yocH Cell wall-binding protein YocH, Bacillus subtilis

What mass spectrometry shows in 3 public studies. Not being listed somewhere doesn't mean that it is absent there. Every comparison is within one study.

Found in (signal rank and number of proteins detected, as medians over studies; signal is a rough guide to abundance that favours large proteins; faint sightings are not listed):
cultured cells | #740 of 1400 (2 studies, 720 to 760)

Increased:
Bacillus subtilis PY79 wild-type cells | 3% ethanol (60 min) vs untreated | 1.7-fold (n=3)
Bacillus subtilis PY79 cells with stop codons in rsbRA and rsbS and deletion of other stressosome components | 3% ethanol (60 min) vs untreated, in rsbRA/rsbS stop-codon strain | 3.9-fold (n=3)
pellicle biofilm of Bacillus subtilis NCIB 3610 | 20 h vs 8 h of biofilm growth | 3-fold (n=3)